Arabidopsis thaliana GINT1, Glucosamine inositolphosphorylceramide transferase 1

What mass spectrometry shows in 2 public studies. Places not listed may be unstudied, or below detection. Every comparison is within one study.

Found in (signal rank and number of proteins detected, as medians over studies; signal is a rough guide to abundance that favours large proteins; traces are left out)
seed: rank 3700 of 7800 (1 study)

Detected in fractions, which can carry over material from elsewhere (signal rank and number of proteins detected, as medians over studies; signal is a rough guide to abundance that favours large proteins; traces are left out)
seed, monosomes: rank 1700 of 6300 (1 study)

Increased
Cvi-0 vs Col-0, imbibed seeds, polysomal fraction [seeds of Arabidopsis thaliana accession Cvi-0 vs seeds of Arabidopsis thaliana accession Col-0]: quantified only in Cvi IM poly (n=3)

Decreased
imbibed (48 h) vs after-ripened seeds, monosomal fraction [seeds of Arabidopsis thaliana accession Col-0]: quantified only in Col AR mono (n=3)
imbibed (48 h) vs freshly harvested seeds, polysomal fraction [seeds of Arabidopsis thaliana accession Col-0]: quantified only in Col FH poly (n=3)
imbibed (48 h) vs after-ripened seeds, monosomal fraction [seeds of Arabidopsis thaliana accession Cvi-0]: 4.3× (n=3)